Title: Rattus norvegicus Ilf2 Interleukin enhancer-binding factor 2

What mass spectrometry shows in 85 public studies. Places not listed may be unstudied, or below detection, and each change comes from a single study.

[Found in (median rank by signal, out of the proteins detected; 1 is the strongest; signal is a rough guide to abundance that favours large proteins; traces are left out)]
- heart primordium	#530 of 7200 (1 study)
- thymus	#470 of 3800 (1 study)
- primitive heart tube	#730 of 7100 (1 study)
- oligodendrocyte precursor cells	#560 of 3400 (1 study)
- INS-1 832/13 cells	#550 of 3200 (1 study)
- cultured neuronal cells	#800 of 6300 (1 study)
- astrocytes	#630 of 3700 (1 study)
- prostate	#710 of 3900 (1 study)
- INS-1E cells	#980 of 6300 (2 studies, 690 to 1300)
- cerebellum molecular layer	#890 of 5100 (1 study)
- ependymal cells	#430 of 1100 (1 study)
- cortical neurons	#850 of 3300 (2 studies, 700 to 990)
- atrial cardiomyocytes	#980 of 4400 (1 study)
- lateral septum	#940 of 3800 (1 study)
- R28 cells	#1000 of 4200 (1 study)
- spinal cord	#1200 of 5500 (4 studies, 980 to 2000)
- RCS cells	#930 of 3400 (1 study)
- ovary	#790 of 2400 (1 study)
- testis	#890 of 3000 (4 studies, 790 to 1000)
- cochlea	#740 of 2000 (1 study)
- PC12 cells	#1000 of 3600 (3 studies, 840 to 1100)
- neurointermediate lobe of pituitary	#1500 of 7400 (2 studies, 1300 to 1700)
- INS-1 cells	#1200 of 5000 (1 study)
- NR8383 cells	#1300 of 6000 (1 study)
- cerebellar white matter	#1300 of 4900 (1 study)
- bone marrow mesenchymal stromal cells	#1600 of 7300 (1 study)
- medial amygdala	#1300 of 4500 (1 study)
- cerebral cortex	#1300 of 3900 (1 study)
- submandibular gland	#1500 of 4700 (1 study)
- spermatids	#1500 of 4200 (1 study)
- spermatocytes	#1500 of 4300 (1 study)
- heart ventricle	#1100 of 2100 (1 study)
- hippocampus	#1700 of 4800 (7 studies, 1300 to 2100)
- Sertoli cells	#1700 of 4400 (1 study)
- trigeminal ganglion	#1800 of 4800 (1 study)
- left atrium	#2000 of 5600 (1 study)
- neocortex	#1500 of 3300 (1 study)
- brain	#1500 of 3200 (7 studies, 600 to 1900)
- cardiomyocyte-neuron co-culture	#1300 of 2500 (1 study)
- right atrium	#2100 of 5700 (1 study)
- spleen	#1400 of 2600 (1 study)
- lung	#2000 of 5100 (3 studies, 1500 to 2600)
- heart left ventricle	#1600 of 3300 (4 studies, 1500 to 2500)
- kidney tubules	#2200 of 5900 (1 study)
- kidney	#2100 of 5100 (5 studies, 1700 to 3100)
- right ventricle	#2200 of 5300 (1 study)
- glomerulus	#2400 of 6200 (1 study)
- cardiomyocytes	#1900 of 3500 (4 studies, 800 to 2800)
- heart	#2400 of 5500 (4 studies, 1700 to 2600)
- left ventricle	#2400 of 5400 (1 study)
- frontal cortex	#2500 of 5800 (2 studies, 2200 to 2800)
- skeletal muscle	#2100 of 3400 (1 study)
- liver	#2200 of 3600 (8 studies, middle half 2000 to 2500)

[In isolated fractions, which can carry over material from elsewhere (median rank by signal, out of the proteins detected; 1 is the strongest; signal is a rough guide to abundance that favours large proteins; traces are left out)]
- forebrain, nucleus	#52 of 850 (1 study)
- INS-1E cells, nucleus	#290 of 9300 (1 study)
- INS-1E cells, membranes	#480 of 9300 (1 study)
- spermatids, manchette	#230 of 1700 (1 study)
- cultured neuronal cells, culture medium	#300 of 2900 (1 study)
- PC12 cells, culture medium	#440 of 1900 (1 study)
- L6 myoblasts, membranes	#890 of 6200 (1 study)
- hippocampus, synaptoneurosomes	#800 of 3800 (1 study)
- liver, microsomes	#960 of 5400 (1 study)
- brain, synaptic vesicles	#930 of 3200 (1 study)

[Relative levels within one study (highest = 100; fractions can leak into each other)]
- testis 100, brain 39, spleen 28, lung 27, down to liver 11
- testis 100, kidney 37, lung 35, skeletal muscle 30
- fractions of INS-1E cells: nucleus 100, membranes 35, whole 22, cytoplasm 5

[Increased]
- thapsigargin 200 nM (24 h) vs untreated, in rat INS-1E insulinoma cells: 2.6-fold (n=2)

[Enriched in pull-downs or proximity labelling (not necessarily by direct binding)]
- PDE3A1-mCherry pull-down vs mCherry alone, in RFP-Trap pull-downs from neonatal rat ventricular myocytes: 2.6-fold (n=3)

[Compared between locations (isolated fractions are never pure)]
- brain vs liver, in Rattus norvegicus: 2.7-fold higher (n=3)
- cytoplasm vs total lysate, in Rattus norvegicus INS-1E cells: 5.6-fold lower (n=3)
- nucleus vs total lysate, in Rattus norvegicus INS-1E cells: 4.2-fold higher (n=3)
- liver vs brain, in Rattus norvegicus: 3.6-fold lower (n=8, technical repeats)
- testis vs liver, both fresh frozen, in Rattus norvegicus: 5.3-fold higher (n=4)
- testis vs kidney, in Rattus norvegicus: 2.8-fold higher (n=4)
- testis vs liver, in Rattus norvegicus: 5-fold higher (n=3)